LRWD1 Leucine-rich repeat and WD repeat-containing protein 1, Sus scrofa

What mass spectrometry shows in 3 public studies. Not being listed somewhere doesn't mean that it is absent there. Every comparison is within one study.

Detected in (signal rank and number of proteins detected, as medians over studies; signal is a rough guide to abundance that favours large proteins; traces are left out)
  ileal contents [no. 170 of 270 (1 study)]
  granulosa cells [no. 1300 of 4300 (1 study)]
  pancreatic ductal organoids [no. 4000 of 8300 (1 study)]